**A0A3Q3APC4 (E3 ubiquitin-protein ligase UBR4 isoform A(predicted)), Gallus gallus**

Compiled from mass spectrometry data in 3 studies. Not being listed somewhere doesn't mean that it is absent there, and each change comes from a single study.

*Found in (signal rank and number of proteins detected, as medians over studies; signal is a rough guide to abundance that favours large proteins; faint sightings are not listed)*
bursa of Fabricius (Gallus gallus with Reticuloendotheliosis virus) — #1500 of 5600 (1 study)
midbrain — #1600 of 5800 (1 study)
chondrogenic micromass culture — #2400 of 5900 (1 study)